TGGT1_219520 (histone arginine methyltransferase PRMT1), Toxoplasma gondii [A0A125YYW7]

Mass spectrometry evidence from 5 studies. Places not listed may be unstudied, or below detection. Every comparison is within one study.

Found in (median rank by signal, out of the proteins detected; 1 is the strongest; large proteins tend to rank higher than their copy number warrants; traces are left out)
- tachyzoites [no. 510 of 4400 (3 studies, 510 to 830)]
- cultured cells [no. 610 of 2600 (1 study)]

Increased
- Toxoplasma gondii infection vs uninfected, in cultured human cells: quantified only in infected (n=6)